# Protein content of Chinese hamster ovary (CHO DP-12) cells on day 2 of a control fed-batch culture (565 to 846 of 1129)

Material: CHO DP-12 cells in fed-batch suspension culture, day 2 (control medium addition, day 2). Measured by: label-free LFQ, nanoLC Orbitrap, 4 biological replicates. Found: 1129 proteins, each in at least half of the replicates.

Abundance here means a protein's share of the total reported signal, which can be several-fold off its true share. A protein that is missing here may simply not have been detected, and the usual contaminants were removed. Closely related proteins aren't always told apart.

GMPPB (CgPICR_013282) [G3H8E7]: 0.019%; Methylcrotonoyl-CoA carboxylase beta chain, mitochondrial (Mccc2) [G3HIT4]: 0.019%; Putative ribosomal RNA methyltransferase NOP2 (I79_001394) [G3GUM9]: 0.019%; Lymphokine-activated killer T-cell-originated protein kinase (I79_012325) [G3HNI7]: 0.019%; Neuroblast differentiation-associated protein AHNAK-like protein (H671_3g9664) [A0A061ID55]: 0.019%; Ras GTPase-activating-like protein IQGAP2 (Iqgap2) [G3H331]: 0.019%; Proteasomal ubiquitin receptor ADRM1 (Adrm1) [G3HGW5]: 0.019%; Ubiquitin carboxyl-terminal hydrolase 47 (I79_015303) [G3HWE6]: 0.019%.
Caspase-7 (I79_024625) [G3IL63]: 0.019%; Putative fructose-2,6-bisphosphatase TIGAR (I79_001362) [G3GUK0]: 0.019%; Xaa-Pro aminopeptidase 1 (Xpnpep1) [G3IAG0]: 0.019%; Csnk2a2 [G3I2X3]: 0.018%; Microtubule-associated protein 1B (Map1b) [G3HIT7]: 0.018%; STIP1-likey and U box-containing protein 1 (Stub1) [G3HBU2]: 0.018%; Hydroxyacylglutathione hydrolase, mitochondrial (I79_007947) [G3HBP3]: 0.018%; Cytosolic Fe-S cluster assembly factor NUBP1 (NUBP1) [A0A061HZP1]: 0.018%.
Importin-7 (I79_019653) [G3I7Z8]: 0.018%; Thioredoxin domain-containing protein 17 (Txndc17) [A0A3L7GM56]: 0.018%; Glycylpeptide N-tetradecanoyltransferase 1 (I79_011612) [G3HLM2]: 0.018%; PRUNE2 (I79_019528) [G3I7N4]: 0.018%; cAMP-dependent protein kinase catalytic subunit alpha (I79_008384) [G3HD12]: 0.018%; Heterogeneous nuclear ribonucleoprotein H3-like isoform 2 (Hnrnph3) [A0A061IP20]: 0.018%; 60 kDa heat shock protein, mitochondrial (I79_011398) [G3HL13]: 0.018%; NAD-dependent protein deacylase sirtuin-5, mitochondrial (SIRT5) [G3H0G1]: 0.018%.
Glutathione peroxidase (I79_009215) [G3HF60]: 0.018%; Pyruvate carboxylase (Pcx) [G3I4L6]: 0.018%; Dynein light chain (Dynll1) [A0A3L7HMN9]: 0.018%; Cell growth-regulating nucleolar protein (CgPICR_004404) [G3GWE6]: 0.018%; DNA helicase (I79_003354) [G3GZQ9]: 0.018%; Protein ETHE1 (H671_21527) [A0A061HTS8]: 0.018%; Osteoclast-stimulating factor 1 (Ostf1) [G3ICW1]: 0.018%; Protein FAM98B (I79_010217) [G3HHV6]: 0.018%.
Aspartyl aminopeptidase (Dnpep) [G3I620]: 0.018%; WD repeat-containing protein 61 (Wdr61) [G3H0B9]: 0.017%; Large ribosomal subunit protein P1 (I79_020446) [G3IA30]: 0.017%; Sulfurtransferase (Tst) [G3IHQ7]: 0.017%; Nucleolar and coiled-body phosphoprotein 1-like isoform 1 (H671_3g10210) [A0A061IDW1]: 0.017%; Presequence protease (H671_3g9259) [A0A061ID45]: 0.017%; Heat shock protein Hsp20 containing protein (H671_4g13227) [A0A061I4R8]: 0.017%; Deoxyhypusine synthase (Dhps) [G3HCV7]: 0.017%.
Inorganic pyrophosphatase (I79_006047) [G3H6S8]: 0.017%; Proteasome assembly chaperone 1 (I79_016730) [G3I054]: 0.017%; Protein phosphatase 1 regulatory subunit 14 (Ppp1r14b) [A0A3L7HVU9]: 0.017%; Pyridoxal phosphate homeostasis protein (PROSC) [G3H1G7]: 0.017%; Serine/threonine-protein phosphatase 2A 65 kDa regulatory subunit A beta isoform (Ppp2r1b) [G3H2G5]: 0.017%; SEC13 (CgPICR_011333) [G3GX44]: 0.017%; Phenylalanyl-tRNA synthetase beta chain (Farsb) [G3IBQ9]: 0.017%; Lon protease homolog, mitochondrial (Lonp1) [G3HCJ1]: 0.016%.
Peroxiredoxin (H671_5g14835) [A0A061HYZ1]: 0.016%; PSMD3 (CgPICR_018701) [G3IPV6]: 0.016%; Translation initiation factor eIF2B subunit delta (Eif2b4) [G3GXT8]: 0.016%; Nucleosome-binding protein 1 (I79_017309) [G3I1P6]: 0.016%; U4/U6 small nuclear ribonucleoprotein Prp3 (Prpf3) [G3H2W0]: 0.016%; MKI67 FHA domain-interacting nucleolar phosphoprotein (CgPICR_001046) [G3H134]: 0.016%; RPL18A (CgPICR_016198) [A0A061IJV0]: 0.016%; Kinesin-like protein KIF15 (H671_4g13212) [A0A061I2E3]: 0.016%.
CgPICR_010057 [A0A3L7HI11]: 0.016%; Protein prune-like (H671_1g1443) [G3H2Y2]: 0.016%; Squamous cell carcinoma antigen recognized by T-cell 3 (H671_4g11990) [A0A061I5A9]: 0.016%; Phospholipase A-2-activating protein (H671_2g6218) [G3HH63]: 0.016%; Transcription factor p65 (Rela) [G3IDM9]: 0.016%; Uncharacterized protein (Cdv3) [A0A061I1N4]: 0.016%; Myristoylated alanine-rich C-kinase substrate (Marcks) [A0A3L7I4Q7]: 0.016%; Ribonucleoside-diphosphate reductase (Rrm1) [G3I3B7]: 0.016%.
PSMD1 (CgPICR_000543) [G3ILH7]: 0.016%; Abcf2 [G3HB62]: 0.016%; AH receptor-interacting protein (CgPICR_009568) [G3I3Z1]: 0.016%; Craniofacial development protein 1 (I79_018423) [G3I4P0]: 0.016%; Aldehyde oxidase (Bzw1) [G3HUL2]: 0.015%; UQCRC2 (CgPICR_010963) [G3IGA2]: 0.015%; Protein transport protein Sec31A (I79_024610) [G3IL48]: 0.015%; Glucosamine-6-phosphate isomerase (Gnpda1) [G3HEL2]: 0.015%.
Peroxiredoxin (CgPICR_007672) [G3H7R4]: 0.015%; Protein transport protein SEC23 (Sec23b) [A0A3L7HE66]: 0.015%; Nucleosome assembly protein 1-like 4 (I79_023761) [G3IIT5]: 0.015%; Probable ATP-dependent RNA helicase DDX23 (Ddx23) [G3I6K0]: 0.015%; Deoxyuridine 5-triphosphate nucleotidohydrolase (CgPICR_001493) [A0A3L7HGX8]: 0.015%; U6 snRNA-associated Sm-like protein LSm3 (LSM3) [A0A3L7HA49]: 0.015%; Ribonuclease P 40 subunit (Rpp40) [G3GZ25]: 0.015%; Cpne1 [G3HAR2]: 0.015%.
Superoxide dismutase (Sod2) [G3HWB8]: 0.015%; Cysteine desulfurase, mitochondrial (Nfs1) [G3HAR4]: 0.015%; 26S proteasome non-ATPase regulatory subunit 8 (Psmd8) [G3HJA4]: 0.015%; Condensin complex subunit 1 (I79_001389) [G3GUM5]: 0.015%; Stromal cell-derived factor 2-like protein 1 (I79_009504) [G3HFY6]: 0.015%; Caspase-8 (Casp8) [B2CMK5]: 0.015%; Endothelial differentiation-related factor 1 (Edf1) [A0A3L7HDD8]: 0.015%; 6-phosphofructokinase (Pfkm) [G3IDJ8]: 0.014%.
CgPICR_004795 [A0A3L7IF42]: 0.014%; eIF5-mimic protein 1 (Bzw2) [A0A3L7HHZ8]: 0.014%; Condensin complex subunit 2 (CgPICR_001473) [G3H042]: 0.014%; WW domain-binding protein 2 (Wbp2) [G3HTV2]: 0.014%; CgPICR_018266 [A0A3L7H641]: 0.014%; CSTF2 (Cstf2) [G3H5Z5]: 0.014%; Magnesium-dependent phosphatase 1 (I79_008539) [G3HDD5]: 0.014%; RNA-binding protein with serine-rich domain 1 (Rnps1) [G3I2S7]: 0.014%.
Hmgcl [G3HMV6]: 0.014%; 3-hydroxyisobutyrate dehydrogenase (I79_008461) [G3HD84]: 0.014%; UPF0696 protein C11orf68-like (I79_017602) [G3I2G0]: 0.014%; Huntingtin-interacting protein K (I79_003758) [G3H0T9]: 0.014%; Protein DDI1-like 2 (I79_020092) [G3I958]: 0.014%; Calponin (Cnn2) [G3HF56]: 0.014%; NADPH:adrenodoxin oxidoreductase, mitochondrial (CgPICR_012074) [G3GTG7]: 0.014%; Mannose-6-phosphate isomerase (H671_4g12565) [G3I837]: 0.014%.
Elongation factor Ts, mitochondrial (TSFM) [G3HW62]: 0.014%; Putative HIV Tat-specific factor 1 like protein (H671_xg20250) [A0A061HUR0]: 0.014%; Ribosyldihydronicotinamide dehydrogenase [quinone] (I79_022110) [G3IEG3]: 0.013%; Peroxisomal biogenesis factor 19 (I79_006477) [G3H7Y1]: 0.013%; Ubiquitin carboxyl-terminal hydrolase (CgPICR_015900) [G3GRX2]: 0.013%; NOP58 (Nop58) [G3GYX2]: 0.013%; E3 ubiquitin-protein ligase (CgPICR_005199) [A0A3L7HT96]: 0.013%; CgPICR_012604 [A0A3L7I784]: 0.013%.
Hsp70-binding protein 1 (LOC113837251) [A0A3L7H5B7]: 0.013%; Exportin-5 (Xpo5) [A0A061IR79]: 0.013%; Ubiquitin carboxyl-terminal hydrolase (Uchl5) [G3HUN1]: 0.013%; COP9 signalosome complex subunit 8 (CgPICR_000585) [G3IHZ2]: 0.013%; TIP41-like protein (Tiprl) [A0A3L7HK70]: 0.013%; Bromodomain adjacent to zinc finger domain protein 1A (Cfl2) [A0A061I5B9]: 0.013%; Aldose 1-epimerase (Galm) [G3HSZ6]: 0.013%; Putative deoxyribose-phosphate aldolase-like protein (H671_8g19415) [A0A061HWY5]: 0.013%.
Transformer-2 protein-like beta (Tra2b) [G3HKN2]: 0.013%; Catenin delta-1 (Ctnnd1) [G3HRJ7]: 0.013%; Protein canopy homolog 3 (Cnpy3) [A0A061IPQ3]: 0.012%; Api5 [G3IH34]: 0.012%; Protein dpy-30 homolog (Dpy30) [G3HEW0]: 0.012%; SEC23-interacting protein (Sec23ip) [G3IAY3]: 0.012%; PRPF6 (CgPICR_018049) [A0A3L7HIN4]: 0.012%; Metallothionein (I79_010471) [G3HIK0]: 0.012%.
SRA stem-loop-interacting RNA-binding protein, mitochondrial (Slirp) [A0A3L7HJ69]: 0.012%; Procollagen-lysine,2-oxoglutarate 5-dioxygenase 1 (I79_023615) [G3IIE7]: 0.012%; Putative pseudouridylate synthase 7 isoform 1 (Pus7) [A0A061IHN6]: 0.012%; Catechol O-methyltransferase (H671_4g11755) [A0A061IB80]: 0.012%; Putative ATP-dependent RNA helicase DHX30 (mKIAA0890) [A0A061I2I1]: 0.012%; Dynein light chain roadblock (Dynlrb1) [A0A3L7HDR7]: 0.012%; Protein MIX23 (Mix23) [G3HAJ9]: 0.012%; Glycyl-tRNA synthetase (I79_010870) [G3HJM2]: 0.012%.
BolA-like protein 1 (I79_004546) [G3H2U4]: 0.012%; Pcnp [A0A3L7HRB7]: 0.012%; Kinesin light chain (Klc2) [G3I2F0]: 0.012%; Eif2b3 [G3GYR1]: 0.012%; Mitochondrial import inner membrane translocase subunit (CgPICR_008188) [A0A3L7H2I1]: 0.012%; Protein TFG isoform X5 (Tfg) [A0A3L7HQN6]: 0.012%; CgPICR_014818 [A0A3L7H749]: 0.012%; Regulator of differentiation 1 (Ptbp3) [G3HPJ9]: 0.012%.
Ras homolog family member C (Rhoc) [G3IDS4]: 0.012%; Zinc finger CCHC domain-containing protein 3 (I79_014025) [G3HT19]: 0.012%; Serine/threonine-protein kinase Nek7 (Nek7) [G3HM24]: 0.012%; CgPICR_004959 [A0A3L7IMC9]: 0.012%; Microtubule-associated protein 1A (I79_003770) [G3H0V1]: 0.012%; Tubulin--tyrosine ligase-like protein 12 (I79_015854) [G3HXU0]: 0.012%; Enoyl-CoA hydratase, mitochondrial (I79_024352) [G3IKF1]: 0.012%; Serine/arginine repetitive matrix protein 1 (Srrm1) [G3HMU3]: 0.011%.
Protein arginine N-methyltransferase 5 (I79_013398) [G3HRD3]: 0.011%; Eif5b [G3HHL3]: 0.011%; Nidogen-1 (I79_018113) [G3I3U5]: 0.011%; Aspartate aminotransferase (CgPICR_007832) [G3GZZ0]: 0.011%; ATPase Asna1 (Get3) [G3HCW3]: 0.011%; Cysteinyl-tRNA synthetase, cytoplasmic (I79_023763) [G3IIT6]: 0.011%; U4/U6.U5 tri-snRNP-associated protein 2 (I79_012871) [G3HPY5]: 0.011%; Prrc2c [G3HPL6]: 0.011%.
Ppfibp1 [G3I0V9]: 0.011%; Isoamyl acetate-hydrolyzing esterase 1 homolog (I79_023269) [G3IHH9]: 0.011%; NudC domain-containing protein 3 (Nudcd3) [G3HMA9]: 0.011%; Cathepsin L1 (I79_025440) [G3INC5]: 0.011%; Protein phosphatase 1F (I79_009498) [G3HFY1]: 0.011%; Carnitine O-palmitoyltransferase 2, mitochondrial (Cpt2) [G3GTN3]: 0.011%; Protein Dr1 (Dr1) [G3HED6]: 0.011%; tRNA-splicing endonuclease subunit SEN15 (LOC113835578) [A0A3L7HQM1]: 0.011%.
Cilia- and flagella-associated protein 36 (Cfap36) [G3HJT1]: 0.011%; RANBP3 (CgPICR_020004) [A0A3L7HN89]: 0.011%; CgPICR_010618 [A0A3L7HAS8]: 0.011%; AP-1 complex subunit mu-1-like protein (Ap1m1) [A0A061IMF9]: 0.011%; SNRNP40 (CgPICR_007171) [A0A3L7IAT2]: 0.011%; N-acetylglucosamine-6-sulfatase (I79_019923) [G3I8P7]: 0.011%; Ubiquitin carboxyl-terminal hydrolase 34-like protein (H671_1g3232) [A0A061IH73]: 0.01%; Acylamino-acid-releasing enzyme (I79_006652) [G3H8F2]: 0.01%.
Malic enzyme (CgPICR_005124) [A0A3L7HT34]: 0.01%; Histone deacetylase 6 (I79_012269) [G3HND2]: 0.01%; GMDS (CgPICR_009802) [A0A3L7HXS0]: 0.01%; Poly(U)-binding-splicing factor PUF60 (I79_015378) [G3HWJ5]: 0.01%; Developmentally-regulated GTP-binding protein 2 (I79_001712) [G3GVH4]: 0.01%; Nucleolar protein 10 (Nol10) [G3HB02]: 0.01%; Actin-like protein 6A (Actl6a) [A0A061II47]: 0.01%; Spliceosome-associated protein CWC15 homolog (Cwc15) [G3HSN1]: 0.01%.
Large ribosomal subunit protein bL12m (Mrpl12) [A0A3L7HA40]: 0.01%; Alpha-mannosidase 2C1 (I79_003606) [G3H0F1]: 0.01%; EPM2A-interacting protein 1 (CgPICR_013366) [G3HTA6]: 0.01%; AP-2 complex subunit alpha (I79_019291) [G3I710]: 0.01%; Methylthioribulose-1-phosphate dehydratase (APIP) [G3GYY9]: 0.01%; LanC-like protein 1 (H671_2g5664) [A0A061IF87]: 0.01%; Phosphotriesterase-related protein (Pter) [G3HN62]: 0.01%; Synapse-associated protein 1 (I79_017381) [G3I1W1]: 0.01%.
Lysosome-associated membrane glycoprotein 1 (I79_011073) [G3HK56]: 0.01%; Protein transport protein Sec24C (Sec24c) [G3GWP1]: 0.01%; DNA-directed RNA polymerase subunit beta (H671_1g1054) [A0A061IQG9]: 0.01%; Protein-L-isoaspartate O-methyltransferase (Pcmt1) [A0A061IM27]: 0.01%; Methyltransferase-like protein 11A (Ntmt1) [G3IFV9]: 0.01%; Heme-binding protein 1 (I79_007657) [G3HB42]: 0.01%; Nidogen-1 (I79_015301) [G3HWE4]: 0.0099%; Cordon-bleu protein-like 1 (I79_013789) [G3HSF8]: 0.0099%.
m7GpppX diphosphatase (Dcps) [G3HFJ1]: 0.0099%; Elongation factor G, mitochondrial (GFM1) [G3I518]: 0.0099%; Cullin-2 (Cul2) [G3HT32]: 0.0099%; Heterogeneous nuclear ribonucleoprotein U-like protein 1 (I79_020426) [G3IA10]: 0.0098%; Putative UPF0568 protein (2700060E02Rik) [A0A061IJD8]: 0.0098%; Methylmalonyl-CoA mutase, mitochondrial (Mmut) [A0A061ILK7]: 0.0098%; SETD7 (CgPICR_016667) [A0A061IIR9]: 0.0098%; Copine-3 (Cpne3) [G3I9G3]: 0.0097%.
Serine/threonine-protein kinase WNK2 (I79_001340) [G3GUH8]: 0.0097%; Nuclear fragile X mental retardation-interacting protein 2 (I79_023986) [G3IJF2]: 0.0097%; Poly(RC)-binding protein 3 (Pcbp3) [G3H8Y6]: 0.0097%; CgPICR_015424 [A0A3L7HCD7]: 0.0097%; RNA helicase aquarius (Aqr) [G3H5P9]: 0.0096%; Gorasp2 [G3GUA5]: 0.0096%; Annexin (I79_010006) [G3HHA9]: 0.0096%; Ubiquitin carboxyl-terminal hydrolase (H671_1g1368) [A0A061IRA2]: 0.0095%.
Twisted gastrulation protein-like 1 (I79_016323) [G3HZ28]: 0.0095%; Methionine--tRNA ligase, cytoplasmic (Mars1) [G3HW44]: 0.0095%; Ubiquitin carboxyl-terminal hydrolase (H671_4g12611) [A0A061I6A3]: 0.0095%; Heterogeneous nuclear ribonucleoprotein U-like protein 2 (I79_023494) [G3II33]: 0.0095%; Pescadillo homolog (Pes1) [G3I150]: 0.0094%; Superkiller viralicidic activity 2-like 2 (Skiv2l2) [G3HHX7]: 0.0094%; calcium/calmodulin-dependent protein kinase (Camk1) [G3GX92]: 0.0093%; TSN (Tsn) [G3H133]: 0.0093%.
Translation initiation factor eIF-2B subunit epsilon-like protein (H671_4g11656) [A0A061I9A9]: 0.0092%; Propionyl-CoA carboxylase alpha chain (Pcca) [A0A061IR41]: 0.0092%; 2,5-phosphodiesterase 12 (I79_001449) [G3GUS6]: 0.0091%; HEAT repeat-containing protein 3 (I79_005614) [G3H5M8]: 0.0091%; Replication protein A 14 kDa subunit (Rpa3) [G3HJH9]: 0.0091%; Apoptosis regulator BAX (Bax) [A1E3K3]: 0.0091%; Mevalonate kinase (H671_4g13275) [G3HI79]: 0.009%; Coatomer subunit beta (I79_000735) [G3GSW3]: 0.009%.
tRNA (guanine(26)-N(2))-dimethyltransferase (I79_007152) [G3H9S2]: 0.009%; Peroxiredoxin (I79_019750) [G3I887]: 0.0089%; Lamina-associated polypeptide 2, isoforms beta/delta/epsilon/gamma (H671_1g3499) [A0A061IGN9]: 0.0089%; Beta-catenin-like protein 1 (Ctnnbl1) [G3GXY1]: 0.0089%; tRNA (guanine(26)-N(2))-dimethyltransferase (I79_008355) [G3HCY7]: 0.0089%; Usp7 [A0A061I0A8]: 0.0089%; Putative helicase MOV-10 (Mov10) [G3IDS3]: 0.0089%; Glia maturation factor (Gmfb) [G3H7C1]: 0.0089%.
Cdk4 [G3HW57]: 0.0087%; GTP:AMP phosphotransferase AK3, mitochondrial (Ak3) [G3HS21]: 0.0087%; Signal transducer and activator of transcription (Stat1) [G3I9F9]: 0.0087%; CgPICR_011116 [A0A3L7I8K3]: 0.0087%; Ribonucleoside-diphosphate reductase subunit M2 (Rrm2) [G3I2K8]: 0.0087%; Replication protein A subunit (CgPICR_003537) [A0A3L7GLZ6]: 0.0086%; Cytoplasmic dynein 1 intermediate chain 2 (I79_001266) [G3GUB2]: 0.0086%; RNA-binding protein 14 (Rbm14) [A0A061I8L8]: 0.0086%.
Inosine triphosphate pyrophosphatase (ITPA) [G3H436]: 0.0086%; Neurolysin (H671_2g5687) [A0A061IF43]: 0.0085%; Dnajc3 [G3GS78]: 0.0085%; Ran-specific GTPase-activating protein (Ranbp1) [G3HEQ3]: 0.0085%; U2 small nuclear ribonucleoprotein B (Snrpb2) [A0A3L7HG07]: 0.0085%; Tyrosine-protein phosphatase non-receptor type 23 (Ptpn23) [G3HKR3]: 0.0084%; MRPS36 (CgPICR_002879) [A0A3L7I671]: 0.0084%; Alpha-centractin (H671_3g10055) [G3HXW9]: 0.0084%.
Ubiquitin-like modifier-activating enzyme 1-like protein (H671_1g1685) [A0A061IMD8]: 0.0083%; Four and a half LIM domains protein 3 (Fhl3) [G3HE03]: 0.0083%; Rho-associated protein kinase 1 (H671_2g6399) [G3HUX4]: 0.0083%; Septin-11 (I79_021290) [G3IC99]: 0.0083%; Cleavage and polyadenylation specificity factor subunit 5 (Nudt21) [A0A061IC83]: 0.0082%; BRISC complex subunit Abro1 (I79_014922) [G3HVD5]: 0.0082%; Huntingtin-interacting protein 1 isoform 1 (H671_4g11616) [A0A061I4W6]: 0.0082%; FAS-associated factor 1 (I79_001884) [G3GVX8]: 0.0081%.
E3 ubiquitin-protein ligase (Hectd1) [A0A061HZN4]: 0.008%; Programmed cell death protein 6 (Pdcd6) [G3IFX0]: 0.008%; ATPase inhibitor, mitochondrial (Atp5if1) [G3H1Z3]: 0.008%; Sulfide:quinone oxidoreductase, mitochondrial (I79_011888) [G3HMD2]: 0.008%; ADP-ribosylation factor-binding protein GGA2 (I79_023780) [G3IIV2]: 0.0079%; DNA polymerase delta subunit 3 (Pold3) [G3I9M7]: 0.0079%; Scaffold attachment factor B1 (I79_008200) [G3HCI9]: 0.0078%; Perilipin (H671_5g15172) [A0A061I2T9]: 0.0078%.
E3 SUMO-protein ligase RanBP2 (I79_010649) [G3HJ15]: 0.0078%; Zinc finger CCCH type, antiviral 1 (Zc3hav1) [G3HH79]: 0.0078%; Agrin (I79_018184) [G3I437]: 0.0078%; Single-stranded DNA-binding protein, mitochondrial (Ssbp1) [G3HGL0]: 0.0077%; Vacuolar protein sorting-associated protein VTA1-like (Vta1) [G3HAV4]: 0.0077%; BCLAF1 (CgPICR_011811) [G3H0N2]: 0.0077%; Nuclear cap-binding protein subunit 2 (CgPICR_002126) [G3GSK1]: 0.0077%; Isocitrate dehydrogenase (Idh3b) [G3H450]: 0.0077%.
Pre-mRNA-splicing factor SYF1-like protein (Xab2) [A0A061I6B4]: 0.0076%; Mitochondrial import inner membrane translocase subunit (CgPICR_006008) [G3H2H8]: 0.0076%.